# Polar metabolites in 1-month-old human brain organoids lacking PTEN and TP53 versus wild type

Human iPSCs were edited with CRISPR/Cas9 to knock out PTEN and TP53, two tumour suppressors often lost in glioblastoma, and grown alongside unedited cells into brain organoids. At one month the organoids were snap-frozen, and polar metabolites were measured by negative-ion HILIC LC-MS.

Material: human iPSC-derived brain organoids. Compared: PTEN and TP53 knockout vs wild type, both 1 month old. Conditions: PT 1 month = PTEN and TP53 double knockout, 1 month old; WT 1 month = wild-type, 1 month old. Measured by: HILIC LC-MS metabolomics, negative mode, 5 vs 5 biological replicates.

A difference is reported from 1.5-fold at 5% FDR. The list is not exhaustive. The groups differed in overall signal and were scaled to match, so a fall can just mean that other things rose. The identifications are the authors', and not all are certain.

Of 48 compounds tested, 3 were higher and none lower in “PT 1 month” than in “WT 1 month”.

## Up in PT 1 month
name	fold change	same direction in
Fructose 1,6-bisphosphate	13×	5/5
GMP	4.2×	5/5
Dihydroxyacetone phosphate	3.1×	5/5

The higher metabolites include the glycolytic intermediates fructose 1,6-bisphosphate and dihydroxyacetone phosphate; dihydroxyacetone phosphate also feeds glycerolipid synthesis.